Macaca mulatta ATP-dependent (S)-NAD(P)H-hydrate dehydratase (NAXD)

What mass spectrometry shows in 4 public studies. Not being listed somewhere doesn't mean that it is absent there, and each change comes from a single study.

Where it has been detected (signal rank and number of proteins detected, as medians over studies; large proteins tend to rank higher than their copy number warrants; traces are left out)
- adrenal gland — rank 860 of 7100 (1 study)
- kidney — rank 950 of 5900 (1 study)
- pancreas — rank 1000 of 5300 (1 study)
- liver — rank 1200 of 4900 (1 study)
- hypothalamus — rank 1300 of 6100 (1 study)
- pituitary gland — rank 1500 of 7200 (1 study)
- supramarginal gyrus — rank 1400 of 6200 (1 study)
- superior temporal gyrus — rank 1400 of 6000 (1 study)
- frontal pole — rank 1400 of 6000 (1 study)
- seminal plasma — rank 970 of 1600 (1 study)
- thyroid gland — rank 1700 of 5000 (1 study)
- ovary — rank 1600 of 4400 (1 study)
- entorhinal cortex — rank 890 of 1300 (1 study)
- lung — rank 2100 of 6200 (1 study)
- fallopian tube — rank 2200 of 6400 (1 study)
- aortic arch — rank 2000 of 4800 (1 study)
- femoral artery — rank 1900 of 3500 (1 study)
- femoral vein — rank 1900 of 3300 (1 study)
- carotid artery — rank 2200 of 4500 (1 study)
- thymus — rank 2900 of 6800 (1 study)
- stomach — rank 3200 of 6600 (1 study)
- skin of back — rank 2900 of 5300 (1 study)
- ileocecum — rank 2900 of 5300 (1 study)
- spleen — rank 3300 of 6400 (1 study)
- cecum — rank 3300 of 6500 (1 study)
- duodenum — rank 3500 of 5900 (1 study)

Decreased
- lens nucleus of female rhesus macaques; water-insoluble vs water-soluble fraction, old: 4.7× (n=4)